# Mus musculus SH3 domain and tetratricopeptide repeat-containing protein 2 (Sh3tc2)

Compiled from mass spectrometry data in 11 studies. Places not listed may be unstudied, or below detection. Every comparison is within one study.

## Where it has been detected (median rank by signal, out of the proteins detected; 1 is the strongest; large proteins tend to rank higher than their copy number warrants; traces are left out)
- cortical GFP-negative cells; #1500 of 4700 (1 study)
- reticulocytes; #1600 of 2700 (1 study)
- heart; #3000 of 4500 (1 study)
- NIH-3T3 cells; #3900 of 6800 (2 studies, 3800 to 4000)
- sciatic nerve; #4000 of 7000 (3 studies, 3900 to 4000)
- glomeruli; #5000 of 9700 (1 study)
- hepatoma cells; #5000 of 8600 (1 study)
- podocytes; #5100 of 7400 (1 study)

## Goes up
- mouse C3H10T1/2 cells; Acly shRNA knockdown vs control: 4.6-fold (n=3)

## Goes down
- sciatic nerve of 4-week-old male mice; spared nerve injury vs sham surgery, 14 days after: 1.5-fold (n=6)

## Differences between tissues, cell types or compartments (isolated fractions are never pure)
- Mus musculus; GFP-positive interneurons vs GFP-negative cells, both sham: 2.7-fold lower (n=6)